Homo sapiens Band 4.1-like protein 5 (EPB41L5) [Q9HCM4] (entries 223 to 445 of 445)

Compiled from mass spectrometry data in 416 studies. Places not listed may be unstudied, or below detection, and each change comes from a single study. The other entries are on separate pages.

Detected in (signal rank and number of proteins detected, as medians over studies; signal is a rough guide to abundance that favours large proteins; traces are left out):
* blood outgrowth endothelial cells | #5400 of 8300 (1 study)
* retinal pigment epithelium | #5000 of 7100 (1 study)
* A431 cells | #5300 of 8000 (2 studies, 4900 to 5600)
* fibroblasts | #5200 of 7600 (1 study)
* aortic endothelial cells | #5600 of 8600 (1 study)
* brain endothelial cells | #5500 of 8500 (1 study)
* kidney endothelial cells | #5600 of 8500 (1 study)
* SK-MEL-2 cells | #5500 of 8000 (1 study)
* A549 cells (Homo sapiens with Influenza A virus) | #5700 of 8600 (1 study)
* Merkel cell carcinoma xenograft tumor (Homo sapiens with Mus musculus) | #6500 of 11000 (1 study)
* MDA-MB-231 cells | #6100 of 9300 (4 studies, 3800 to 6500)

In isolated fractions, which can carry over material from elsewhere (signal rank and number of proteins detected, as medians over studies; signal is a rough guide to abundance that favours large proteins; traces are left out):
* SH-SY5Y cells, mitochondria | #290 of 3000 (1 study)
* trophectoderm stem cells, extracellular vesicles | #310 of 2300 (1 study)
* Caco-2 cells, membranes | #380 of 2600 (1 study)
* HEK293T cells, extracellular vesicles | #590 of 4200 (1 study)
* PANC-1 cells, extracellular vesicles | #460 of 2500 (1 study)
* LAPC-4 cells, extracellular vesicles | #870 of 5600 (1 study)
* iPSC-derived astrocytes, extracellular vesicles | #1100 of 3600 (1 study)
* NB-EBC1 cells, plasma membrane | #1400 of 5000 (1 study)
* naive pluripotent stem cells, chromatin | #1600 of 5600 (1 study)
* Huh7 cells, cytoplasm | #1600 of 5700 (1 study)
* A549 cells, early endosomes (Homo sapiens with Influenza A virus) | #1900 of 7400 (1 study)
* glioblastoma cells, mitochondria-associated membranes | #2000 of 7500 (1 study)

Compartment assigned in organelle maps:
* plasma membrane | MRC-5 cells, fibroblasts, HFFF2 cells, U2OS cells, HCC827 cells, NCI-H322 cells, U251 cells, HEK293 cells, SGBS preadipocytes, iNeurons, A549 cells

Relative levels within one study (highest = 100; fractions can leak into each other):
* autonomic ganglia cancer cell lines 100, biliary tract cancer cell lines 68, bone cancer cell lines 65, soft tissue cancer cell lines 63, down to haematopoietic and lymphoid cancer cell lines 17
* MCF7 cells 100, HCC70 cells 81, LCC2 cells 73, SK-BR-3 cells 70, down to BT-549 cells 34
* MCF7 cells 100, CAL-51 cells 60, HCC1419 cells 58, SUM149PT cells 49, down to T47D cells 34
* MDA-MB-453 cells 100, HCC1599 cells 91, MDA-MB-468 cells 74, SUM185PE cells 71, down to BT-549 cells 34
* hepatocytes 100, Kupffer cells 8, hepatic stellate cells 7
* embryoid bodies 100, induced pluripotent stem cells 57, foreskin fibroblasts 44
* embryoid bodies 100, embryonic stem cells 73, foreskin fibroblasts 51
* 697 cells 100, PF-382 cells 83, Jurkat cells 73, KARPAS-45 cells 64, down to COG-LL-394h cells 8
* TT cells 100, SU.86.86 cells 61, KYSE-270 cells 49, COR-L24 cells 40
* Caco-2 cells membranes 100, SK-BR-3 cells membranes 37, PNT2 cells membranes 10
* induced pluripotent stem cells 100, iPSC-derived endothelial cells 19
* fractions of trophectoderm stem cells: extracellular vesicles 100, nanovesicles 2
* SK-N-AS cells 100, CAL-33 cells 70, Jurkat cells 43, HEK293T cells 41
* U2OS cells 100, HEK293T cells 89, HCT116 cells 45, RPE1 cells 38
* Huh7 cells 100, SNU-182 cells 65, PLC/PRF/5 cells 62, HepG2 cells 60, down to SNU-387 cells 1
* MCF7 cells 100, A431 cells 18, SK-MEL-2 cells 12, LPS141 cells 11, down to SK-MEL-147 cells 6
* PANC-1 cells 100, HPAC cells 33, SW1990 cells 19, AsPC-1 cells 18, down to MIA PaCa-2 cells 13
* MCF7 cells 100, HEK293 cells 87, LNCaP cells 87, U2OS cells 50, down to A549 cells 4
* Huh7 cells 100, SNU-182 cells 64, PLC/PRF/5 cells 61, HepG2 cells 60, down to SNU-387 cells 1
* fractions of HEK293T cells: microsomes 100, REEP5-positive ER membrane vesicles 83, whole 36

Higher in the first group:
* primary B cells isolated from human peripheral blood and cultured | EBV infection (2 days) vs uninfected | 1.9-fold (n=3)
* primary B cells isolated from human peripheral blood and cultured | EBV infection (4 days) vs uninfected | 1.8-fold (n=3)
* primary B cells isolated from human peripheral blood and cultured | EBV infection (7 days) vs uninfected | 1.8-fold (n=3)
* primary B cells isolated from human peripheral blood and cultured | EBV infection (14 days) vs uninfected | 2.4-fold (n=3)
* primary B cells isolated from human peripheral blood and cultured | EBV infection (28 days) vs uninfected | 2.8-fold (n=3)
* primary normal human bronchial epithelial cells (NHBE) grown in culture | SARS-CoV-2 infection vs mock, both vehicle-treated | 1.6-fold (n=6)
* human C3A hepatocellular carcinoma cells | 3D culture vs 2D culture | 1.7-fold (n=3)
* human clear cell renal cell carcinoma (ccRCC) cell line cells | STBD1 siRNA knockdown vs control siRNA | 1.9-fold (n=3)
* cultured human cells | covalent PIN1 inhibitor CL71 vs DMSO | 1.4-fold (n=2)
* embryoid bodies differentiated from human hi12 iPSCs vs human hi12 induced pluripotent stem cells | embryoid bodies vs iPSCs | 1.7-fold (n=3)
* embryoid bodies differentiated from human H9 embryonic stem cells vs human H9 embryonic stem cells | embryoid body differentiation vs undifferentiated stem cells | 1.3-fold (n=3)
* patient-derived GNS166 glioma stem cells cultured as adherent neural stem cell cultures | 5 µM FRB44 vs untreated | 1.5-fold (n=4)
* patient-derived GNS166 glioma stem cells cultured as adherent neural stem cell cultures | 5 µM FRB56 vs untreated | 1.7-fold (n=4)
* human HEK293T cells | chronic heat stress 39 °C for 4 days vs 37 °C, Hsp90β knockout | 1.5-fold (n=3)
* extracellular vesicles from human HEK-293T cells | TSPAN2 overexpression vs CD63 overexpression | 1.6-fold (n=3)
* human HEK293T cells | cPDS vs untreated | 1.6-fold (n=5)
* human HFFF-TERT fibroblasts | MG132 (from 2 h after infection) vs no MG132, in vaccinia virus infection at 12 h | 4.2-fold (n=3)
* human HT-1080 fibrosarcoma cells | elesclomol with CuCl2 vs vehicle (DMSO) | 1.4-fold (n=3)
* total lysate of human IMR90 lung fibroblasts | replicative senescent vs proliferative | 1.6-fold (n=4)
* proliferative early-passage human IMR90 lung fibroblasts | serum starvation (0.01% FBS, 1 day) vs complete medium | 1.6-fold (n=3)
* induced hepatocytes differentiated from human iPSCs in culture vs human induced pluripotent stem cells | induced hepatocytes vs iPSCs, both control | 1.8-fold (n=5)
* human iPSC-derived NGN2-induced glutamatergic neurons | differentiation time point 10 vs time point 1 | 2.8-fold (n=2)
* H9 human embryonic stem cells differentiating into induced neurons by NGN2 induction | day 1 vs day 0 of neuronal differentiation | 2.6-fold (n=2)
* H9 human embryonic stem cells differentiating into induced neurons by NGN2 induction | day 2 vs day 0 of neuronal differentiation | 4.5-fold (n=2)
* H9 human embryonic stem cells differentiating into induced neurons by NGN2 induction | day 4 vs day 0 of neuronal differentiation | 4.4-fold (n=2)
* H9 human embryonic stem cells differentiating into induced neurons by NGN2 induction | day 6 vs day 0 of neuronal differentiation | 3.7-fold (n=2); this study has 3 more such comparisons
* human KOLF2.1J iPSCs differentiated into neurons in culture | day 3 of neuronal differentiation vs undifferentiated iPSCs | 3.2-fold (n=5)
* human KOLF2.1J iPSCs differentiated into neurons in culture | day 7 of neuronal differentiation vs undifferentiated iPSCs | 2.5-fold (n=5)
* human NGN3-inducible iPSC-derived neurons (NGN3m line) differentiated in culture | day 1 vs day 0 of doxycycline-induced NGN3 differentiation | 1.9-fold (n=3)
* human NGN3-inducible iPSC-derived neurons (NGN3m line) differentiated in culture | day 3 vs day 0 of doxycycline-induced NGN3 differentiation | 2.2-fold (n=3)
* human NGN3-inducible iPSC-derived neurons (NGN3m line) differentiated in culture | day 5 vs day 0 of doxycycline-induced NGN3 differentiation | 3.6-fold (n=3)
* human NGN3-inducible iPSC-derived neurons (NGN3m line) differentiated in culture | day 5 vs day 3 of doxycycline-induced NGN3 differentiation | 1.6-fold (n=3)
* human Ff-I01 iPSCs differentiated into hepatocyte-like cells in 2D culture | day 11 of differentiation vs day 0 iPSCs | 1.4-fold (n=3)
* human Ff-I01 iPSCs differentiated into hepatocyte-like cells in 2D culture | day 13 of differentiation vs day 0 iPSCs | 1.7-fold (n=3)
* human Ff-I01 iPSCs differentiated into hepatocyte-like cells in 2D culture | day 17 of differentiation vs day 0 iPSCs | 2.5-fold (n=2)
* human Ff-I01 iPSCs differentiated into hepatocyte-like cells in 2D culture | day 21 of differentiation vs day 0 iPSCs | 1.7-fold (n=3)
* human jejunal enteroids derived from adult stem cells | basal-out suspension culture vs Matrigel culture, both in differentiation medium for 6 days | 4.1-fold (n=4)
* human LNCaP prostate cancer cells vs human RWPE-1 benign prostate epithelial cells | LNCaP prostate cancer cells vs benign RWPE-1 cells, both in MEM | 1.6-fold (n=3)
* human LUHMES cells differentiated towards neurons in culture | day 15 of differentiation vs day 0, wild type | 3-fold (n=3)
* human MCF7 breast cancer cells | long-term estrogen-deprived (LTED) vs parental, both serum-starved and unstimulated | 1.7-fold (n=3)
* human MCF7 breast cancer cells | tamoxifen-resistant (TAMR) vs parental, both serum-starved and unstimulated | 2.2-fold (n=3)
* human MCF7 breast cancer cells | tamoxifen-resistant (TAMR) cells with 4-hydroxytamoxifen vs parental cells in normal medium | 2.1-fold (n=3)
* human PANC-1 pancreatic cancer cells | RMC-7977 (168 h) vs DMSO | 2.6-fold (n=3)
* human PaTu-8902 pancreatic cancer cells | 5 uM brequinar (24 h) vs DMSO | 1.4-fold (n=3)
* human PaTu-8902 pancreatic cancer cells | 500 nM brequinar (7 days) vs DMSO | 1.9-fold (n=3)
* human PaTu-8902 pancreatic cancer cells | 5 uM brequinar (7 days) vs DMSO | 2.1-fold (n=3)
* human PaTu-8988T pancreatic cancer cells | 5 uM brequinar (24 h) vs DMSO | 1.3-fold (n=3)
* human PC3 cells | compound T (48 h) vs DMSO | 1.6-fold (n=3)
* human PC-3 prostate cancer cells | β-boswellic acid (50 µM, 48 h) vs untreated | 1.7-fold (n=3)
* human ReNcell neural stem cells differentiated into neurons | day 3 vs day 0 of neuronal induction, 2D culture | 2.2-fold (n=2)
* human ReNcell neural stem cells differentiated into neurons | day 8 vs day 0 of neuronal induction, 2D culture | 2.6-fold (n=2)
* human ReNcell neural stem cells differentiated into neurons | day 18 vs day 0 of neuronal induction, 2D culture | 1.9-fold (n=2)
* human ReNcell neural stem cells differentiated into neurons | day 3 vs day 0 of neuronal induction, 3D culture | 1.5-fold (n=2); this study has 2 more such comparisons
* human SH-SY5Y neuroblastoma cells | heterozygous USP7 knockout vs wild type, undifferentiated | 2.1-fold (n=3)
* human SH-SY5Y neuroblastoma cells | FT671 vs DMSO, undifferentiated | 2-fold (n=3)
* human SH-SY5Y neuroblastoma cells | retinoic acid in 10% FBS for 6 days vs undifferentiated | 1.9-fold (n=3)
* human SH-SY5Y neuroblastoma cells | retinoic acid then retinoic acid plus TPA in 10% FBS for 6 days vs undifferentiated | 1.7-fold (n=3)
* human SH-SY5Y neuroblastoma cells | retinoic acid in 3% FBS for 6 days vs undifferentiated | 1.6-fold (n=3)
* human SH-SY5Y neuroblastoma cells | differentiation for 10 days vs undifferentiated, wild type | 1.7-fold (n=3)
* human SK-N-BE2 neuroblastoma cells | VZV infection (22 h) vs uninfected | 1.6-fold (n=4)
* human pluripotent stem cells differentiating into cerebral organoids | 4 days vs 0 min of differentiation | 1.7-fold (n=4)
* human pluripotent stem cells differentiating into cerebral organoids | 8 days vs 0 min of differentiation | 1.8-fold (n=4)
* human SUM159 breast cancer cells | MZ1-resistant vs parental | 3.7-fold (n=4)
* human U-2 OS osteosarcoma cells | CPSF6 knockdown vs non-silencing control, both at 39 °C | 1.6-fold (n=4)
* human WI-38 fibroblast cells | aging vs control | 2.4-fold

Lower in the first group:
* human A375 melanoma cells | riboflavin-deficient vs 1 µM riboflavin medium, 144 h | 1.7-fold (n=5)
* adrenal gland tissue from children | adrenocortical tumour vs normal adrenal tissue | 1.7-fold (n=32)
* engineered cardiac microtissues from human embryonic stem cell-derived cardiomyocytes and fibroblasts | hESC-macrophage engraftment vs no macrophages, day 3 | 1.8-fold (n=7)
* human CRL-1620 brain cancer cells | Plasmax vs EMEM culture medium | quantified only in EMEM (n=3)
* cultured human cells | FBL knockdown vs scrambled control, 96 h | 1.3-fold (n=3)
* human HAP1 cells | IFNα2a vs untreated, in USP18 knockout | quantified only in KO (n=3)
* human HEK293T cells | cysteine-free medium vs complete medium (24 h) | 1.7-fold (n=4)
* human HEK293T cells | MG132 vs DMSO in complete medium | 1.6-fold (n=4)
* human HEK293T cells | MG132 vs DMSO in cysteine-free medium | 1.9-fold (n=4)
* human HFFF-TERT fibroblasts | vaccinia virus 4 h vs 18 h mock | 1.6-fold (n=3)
* human HFFF-TERT fibroblasts | vaccinia virus 6 h vs 18 h mock | 2.3-fold (n=3)
* human HFFF-TERT fibroblasts | vaccinia virus 8 h vs 18 h mock | 3-fold (n=3)
* human HFFF-TERT fibroblasts | vaccinia virus 12 h vs 18 h mock | 3.8-fold (n=3); this study has 2 more such comparisons
* human HMC3 microglial cells | Torin2 (24 h) vs DMSO | 1.5-fold (n=3)
* human Huh7.5 hepatoma cells transduced with lentivirus | Zika virus infection vs mock, in empty-vector control cells | 2.1-fold (n=4)
* human Huh7.5 hepatoma cells transduced with lentivirus | dengue virus 2 infection vs mock, in empty-vector control cells | 1.7-fold (n=5)
* human iPSC-derived NGN2-induced glial-free excitatory neurons (igNeurons) differentiated from iPSCs | day 15 vs day 9 of differentiation | 1.5-fold (n=3)
* small extracellular vesicles from the supernatant of human iPSC-derived astrocytes | TNFα and IL-1β stimulation (14 days) vs unstimulated | 1.6-fold (n=5)
* human iPSC-derived cardiomyocytes | day 60 vs day 5 of maturation, cTnC D65A mutant | 2.5-fold (n=3)
* human iPSC-derived endothelial cells vs human induced pluripotent stem cells | iPSC-derived endothelial cells (day 21) vs undifferentiated iPSCs | 4.4-fold (n=3)
* human induced pluripotent stem cells differentiated into keratinocytes in culture | passage 0 vs day 17 of differentiation | 2.6-fold (n=5)
* kidney organoids differentiated from human induced pluripotent stem cells | day 34 vs day 22 of differentiation | 2-fold (n=3)
* lung tissue biopsies from adult patients | idiopathic pulmonary fibrosis vs control | 2.2-fold (n=11)
* lung tissue of non-small cell lung cancer patients | lung tumor vs normal tumor-adjacent tissue | 3.1-fold (n=25)
* membrane proteins from human lung adenocarcinoma cell lines | CL1-5 cell line vs CL1-0 cell line | 1.8-fold (n=3)
* human MCF-7 breast cancer cells | FGF2 (24 h) vs control | 2-fold (n=3)
* human MCF-7 breast cancer cells | FGF4 (24 h) vs control | 1.7-fold (n=3)
* human PANC-1 pancreatic carcinoma cells | vvDD-IL15 vaccinia virus infection vs mock | 1.8-fold (n=4)
* human PANC-1 pancreatic carcinoma cells | vvDD-IL2 vaccinia virus infection vs mock | 1.7-fold (n=4)
* human PC3 prostate cancer cells vs human RWPE-1 benign prostate epithelial cells | PC3 prostate cancer cells vs benign RWPE-1 cells, both in MEM | 1.9-fold (n=3)
* human SH-SY5Y neuroblastoma cells | differentiated vs undifferentiated, wild type | 2.2-fold (n=3)
* human SW620 colorectal adenocarcinoma cells vs human SW480 colorectal adenocarcinoma cells | SW620 vs SW480 cells | 1.3-fold (n=3)

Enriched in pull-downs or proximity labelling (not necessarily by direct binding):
* streptavidin pull-downs from human 16HBE bronchial epithelial cells | CAR-BirA BioID vs control construct | quantified only in CAR-BirA (n=4)
* PhastID proximity-labeling streptavidin pull-downs from human A549 cells | wild-type KRAS PhastID pull-down vs no-bait control | 120-fold (n=3)
* PhastID proximity-labeling streptavidin pull-downs from human A549 cells | KRAS G12C PhastID pull-down vs no-bait control | 100-fold (n=3)
* PhastID proximity-labeling streptavidin pull-downs from human A549 cells | KRAS G12D PhastID pull-down vs no-bait control | 110-fold (n=3)
* PhastID proximity-labeling streptavidin pull-downs from human A549 cells | KRAS G12V PhastID pull-down vs no-bait control | 42-fold (n=3)
* streptavidin pull-downs of biotinylated proteins from CD9-knockout human A549 lung epithelial cells | CD9-TurboID vs cytosolic TurboID, 30 min biotin | quantified only in CD9 uninfected 30 min (n=3)
* streptavidin pull-downs of biotinylated proteins from CD9-knockout human A549 lung epithelial cells | CD9-TurboID vs cytosolic TurboID, 60 min biotin | quantified only in CD9 uninfected 60 min (n=3)
* streptavidin pull-downs of biotinylated proteins from CD9-knockout human A549 lung epithelial cells | CD9-TurboID vs cytosolic TurboID, 240 min biotin | quantified only in CD9 uninfected 240 min (n=3)
* NeutrAvidin pull-downs from human H1299 cells carrying doxycycline-inducible AXL-BirA*-FLAG | AXL-BirA* with doxycycline and biotin vs biotin only | quantified only in AXL BioID (n=3)
* NeutrAvidin pull-downs from human H1299 cells carrying doxycycline-inducible AXL-BirA*-FLAG | AXL-BirA* with doxycycline and biotin vs doxycycline only | quantified only in AXL BioID (n=3)
* BirA*-FLAG bait BioID streptavidin pull-downs from human Flp-In T-REx 293 cells | Kir2.1 wild-type BioID vs transmembrane control BioID | quantified only in Kir2.1 WT (n=3)
* BioID streptavidin pull-downs from human HEK293 cells | AXL-BirA-HA pull-down vs BirA-HA alone, both not stimulated | quantified only in AXL bait (n=3)
* streptavidin pull-downs from human Flp-In T-REx HEK293 cells expressing BirA* fusion proteins, treated with tetracycline and biotin | EPHB6-BirA*-FLAG pull-down vs YFP-BirA*-FLAG control | quantified only in EPHB6 bait (n=3)
* streptavidin pull-downs of miniTurbo proximity labelling in human Flp-In T-REx 293 cells | LYN-miniTurbo pull-down vs GFP-miniTurbo, both DMSO | 12-fold (n=3)
* anti-GFP pull-downs from human HEK293 cells | GFP-NRBP1 pull-down vs wild-type cells (no GFP), untreated | 2-fold (n=5, technical repeats)
* pull-downs with recombinant K57A-Rlig1 from lysates of human HEK293 Rlig1-knockout cells vs pull-downs with beads alone from lysates of human HEK293 Rlig1-knockout cells | K57A-Rlig1 pull-down vs bead control, unstressed cells | 4.4-fold (n=3)
* streptavidin pull-downs from human HEK293T cells transiently expressing BirA* fusion proteins | BirA*-PHF21A pull-down vs BirA*-NLS | quantified only in PHF21A bait (n=3)
* Strep/FLAG-tag pull-downs from human HEK293T cells | LCA5 pull-down vs RAF1 control pull-down, in Cas9 control cells | quantified only in control LCA5 (n=4)
* Strep/FLAG-tag pull-downs from human HEK293T cells | LCA5 pull-down vs RAF1 control pull-down, in TTC30B knockout cells | quantified only in B-KO LCA5 (n=4)
* Strep/FLAG-tag pull-downs from human HEK293T cells | LCA5 pull-down vs RAF1 control pull-down, in TTC30A/B double knockout cells | quantified only in double-KO LCA5 (n=4)
* anti-FLAG pull-downs from human HEK293T cells | RPL28-9xFLAG pull-down vs parental HEK293T pull-down | 2-fold (n=4)
* streptavidin pull-downs from human HEK293 T-REx cells expressing BirA*-FLAG fusions, induced with tetracycline and treated with biotin | EPHA2-BirA*-FLAG BioID vs YFP-BirA*-FLAG control | quantified only in EPHA2 BioID (n=3)
* RIME pull-downs from human MCF-7 cells | TRIM24 pull-down vs IgG | quantified only in MCF-7 TRIM24 (n=4)
* streptavidin pull-downs of biotinylated proteins from human MRC-5/hTERT lung fibroblasts expressing TurboID fusions | TYK2-TurboID vs TurboID-GFP-NES, no IFN-α2 | 3-fold (n=3)
* streptavidin pull-downs of biotinylated proteins from human MRC-5/hTERT lung fibroblasts expressing TurboID fusions | TYK2-TurboID vs TurboID-GFP-NES, both with IFN-α2 for 20 min | 5.6-fold (n=3)
* streptavidin pull-downs of biotinylated proteins from human MRC-5/hTERT lung fibroblasts expressing TurboID fusions | TYK2-TurboID vs TurboID-GFP-NES, both with IFN-α2 for 120 min | 3.8-fold (n=3)
* immunoprecipitates from oocyte-like cells differentiated from human H9 embryonic stem cells with BMP4 and BOLL overexpression | anti-BOLL pull-down vs IgG control pull-down | quantified only in anti-BOLL (n=2)
* anti-FLAG pull-downs from human OVCAR5 cells | FLAG-CT45 pull-down vs FLAG alone | 2.8-fold (n=3)

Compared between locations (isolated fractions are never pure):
* Homo sapiens A549 cells | late vs early endosomes, infected without amphotericin B | 1.9-fold lower (n=3)
* extracellular vesicles isolated by density gradient from postmortem brain tissue of individuals with Alzheimer's disease | density fraction 4 (endo-lysosomal-enriched EVs) vs fraction 1 (plasma membrane-enriched EVs) | 12-fold higher (n=8)
* extracellular vesicles isolated by density gradient from postmortem brain tissue of individuals with Alzheimer's disease | density fraction 7 (mitochondria-enriched EVs) vs fraction 4 (endo-lysosomal-enriched EVs) | 1.7-fold higher (n=8)
* extracellular vesicles isolated by density gradient from postmortem brain tissue of individuals with Alzheimer's disease | density fraction 8 vs fraction 1 | 21-fold higher (n=5)
* conditioned medium of human DiFi colorectal cancer cells grown in a 3D hollow-fiber bioreactor | heavy EVs vs small EVs | 8.1-fold lower (n=4)
* conditioned medium of human DiFi colorectal cancer cells grown in a 3D hollow-fiber bioreactor | non-vesicular fraction vs small EVs | quantified only in Small EVs (n=4)
* Homo sapiens | foreskin fibroblasts vs H9 embryonic stem cells | 1.4-fold lower (n=3)
* Homo sapiens | foreskin fibroblasts vs HS980 embryonic stem cells | 1.4-fold lower (n=3)
* human HEK293T cells expressing cleavable epitope-tagged REEP5 | microsomes vs cell lysate | 2.7-fold higher (n=3)
* Homo sapiens | hepatic stellate cells vs hepatocytes | 12-fold lower (n=3)
* Homo sapiens | HepG2 cells vs PH5CH hepatocytes | 3.3-fold higher (n=3)
* extracellular vesicles from conditioned medium of human Jurkat cells | 30,000 g pellet vs 10,000 g pellet | 1.9-fold higher (n=3)
* extracellular vesicles from conditioned medium of human Jurkat cells | 100,000 g pellet vs 10,000 g pellet | 2.3-fold higher (n=3)
* Homo sapiens | KURAMOCHI vs OVSAHO cells | 3.7-fold higher (n=6)
* human neural stem cells | nucleus vs cytosol | 1.8-fold higher (n=4)
* human SW620 colorectal cancer cells | small extracellular vesicles vs cell lysate | quantified only in SW620 sEV (n=3)
* human SW620 colorectal cancer cells | large extracellular vesicles vs cell lysate | quantified only in SW620 lEV (n=3)
* Homo sapiens trophectoderm stem cells | extracellular vesicles vs whole cell lysate | 130-fold higher (n=6)

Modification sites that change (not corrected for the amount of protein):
* S343 phosphorylation (Q9HCM4): human MCF-7 breast cancer cells | FGF4 (1 h) vs untreated | 2.9-fold higher (n=3)
* S348 and/or T351 phosphorylation (Q9HCM4): differentiated human SGBS adipocytes at day 12 vs human SGBS preadipocytes | differentiated adipocytes (solvent) vs preadipocytes | quantified only in solvent (n=4)
* S418 phosphorylation (Q9HCM4): human BT-474 cells | 10% serum (10 min) vs untreated | 7.1-fold higher (n=4)
* S418 phosphorylation (Q9HCM4): human DLD-1 cells | 10% serum (10 min) vs untreated | 6.4-fold higher (n=4)
* S418 phosphorylation (Q9HCM4): human HCT116 cells | Salmonella infection (30 min) vs uninfected | 3.1-fold higher (n=3)
* S418 phosphorylation (Q9HCM4): human HCT116 cells | Salmonella infection (2 h) vs uninfected | 2-fold higher (n=3)
* S418 phosphorylation (Q9HCM4): human ML-1 cells | 10% serum (10 min) vs untreated | 590-fold higher (n=4)
* S418 phosphorylation (Q9HCM4): human OVCAR5 ovarian cancer cells | cisplatin for 24 h vs untreated, V5 control cells | quantified only in V5 cisplatin 24h (n=4)
* S436 phosphorylation (Q9HCM4): human BT-474 cells | 10% serum (10 min) vs untreated | 1.6-fold higher (n=4)
* S436 phosphorylation (Q9HCM4): human cardiac myocytes (HCM) in culture | 10% serum (10 min) vs untreated | 2-fold higher (n=4)
* S436 phosphorylation (Q9HCM4): human DLD-1 cells | 10% serum (10 min) vs untreated | 3.6-fold higher (n=4)
* S436 phosphorylation (Q9HCM4): human HaCaT cells | 10% serum (10 min) vs untreated | 8.5-fold higher (n=4)
* S436 phosphorylation (Q9HCM4): human MCF-7 breast cancer cells | FGF4 (1 h) vs untreated | 3.1-fold higher (n=3)
* S436 phosphorylation (Q9HCM4): human ML-1 cells | 10% serum (10 min) vs untreated | 3.4-fold higher (n=4)
* S436 phosphorylation (Q9HCM4): human OVCAR5 ovarian cancer cells | cisplatin for 24 h vs untreated, V5 control cells | 2.3-fold higher (n=4)
* S436 phosphorylation (Q9HCM4): human OVCAR5 ovarian cancer cells | cisplatin for 24 h vs untreated, V5-CT45 cells | 2.8-fold higher (n=4)
* S517 phosphorylation (Q9HCM4): human BL-2 Burkitt lymphoma cells | 30 min anti-IgM stimulation vs unstimulated, both with DMSO solvent | 1.4-fold lower (n=2)
* S517 phosphorylation (Q9HCM4): human cardiac myocytes (HCM) in culture | 10% serum (10 min) vs untreated | 2.6-fold lower (n=4)
* S517 phosphorylation (Q9HCM4): human DLD-1 cells | 10% serum (10 min) vs untreated | 1.6-fold lower (n=4)
* S517 phosphorylation (Q9HCM4): human HEK293 cells | 14H SGK inhibitor vs DMSO, both with IGF1 | 1.4-fold lower (n=3)
* S517 phosphorylation (Q9HCM4): human MIA PaCa-2 cells | 10% serum (10 min) vs untreated | 1.6-fold lower (n=4)
* S517 phosphorylation (Q9HCM4): human ML-1 cells | 10% serum (10 min) vs untreated | 1.7-fold lower (n=4)
* S517 phosphorylation (Q9HCM4): human OVCAR-8 ovarian cancer cells | brigatinib (2.5 µM, 24 h) vs untreated | 1.4-fold higher (n=3)
* S517 phosphorylation (Q9HCM4): human RPE-1 retinal pigment epithelial cells | DYRK1A(WT)-SFB overexpression vs parental | 1.3-fold higher (n=4)
* S517 phosphorylation (Q9HCM4): human RPE-1 retinal pigment epithelial cells | kinase-dead DYRK1A(K188R)-SFB vs wild-type DYRK1A-SFB overexpression | 1.4-fold lower (n=4)
* S517 phosphorylation (Q9HCM4): differentiated human SGBS adipocytes at day 12 vs human SGBS preadipocytes | differentiated adipocytes (solvent) vs preadipocytes | 3.9-fold higher (n=4)
* S517 phosphorylation (Q9HCM4): human pluripotent stem cells differentiating into cerebral organoids | 1 day vs 0 min of differentiation | 1.3-fold higher (n=4)
* S517 phosphorylation (Q9HCM4): human pluripotent stem cells differentiating into cerebral organoids | 4 days vs 0 min of differentiation | 2.3-fold higher (n=4)
* S517 phosphorylation (Q9HCM4): human pluripotent stem cells differentiating into cerebral organoids | 8 days vs 0 min of differentiation | 2.4-fold higher (n=4)
* S521 phosphorylation (Q9HCM4): human BL-2 Burkitt lymphoma cells | 30 min anti-IgM stimulation vs unstimulated, both with DMSO solvent | 1.7-fold higher (n=2)
* S521 phosphorylation (Q9HCM4): human DLD-1 cells | 10% serum (10 min) vs untreated | 2.7-fold higher (n=4)
* S521 phosphorylation (Q9HCM4): human ML-1 cells | 10% serum (10 min) vs untreated | 36-fold higher (n=4)
* S532 phosphorylation (Q9HCM4): human ML-1 cells | 10% serum (10 min) vs untreated | 2.4-fold lower (n=4)
* S550 phosphorylation (Q9HCM4): human cardiac myocytes (HCM) in culture | 10% serum (10 min) vs untreated | 4.4-fold lower (n=4)
* S582 phosphorylation (Q9HCM4): human PANC-1 pancreatic carcinoma cells | vvDD-IL2 vaccinia virus infection vs mock | 1.8-fold lower (n=4)
* S624 phosphorylation (Q9HCM4): human PANC-1 pancreatic carcinoma cells | vvDD-IL2 vaccinia virus infection vs mock | 1.7-fold lower (n=4)